Title: XP_017281256.1 (peptidyl-prolyl cis-trans isomerase-like) in Kryptolebias marmoratus

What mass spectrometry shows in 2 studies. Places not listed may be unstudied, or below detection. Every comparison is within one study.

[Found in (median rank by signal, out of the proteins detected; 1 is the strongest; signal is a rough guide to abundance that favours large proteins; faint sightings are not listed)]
- forebrain  no. 7 of 1200 (1 study)
- brain  no. 14 of 810 (1 study)
- liver  no. 18 of 800 (1 study)
- gonad  no. 13 of 370 (1 study)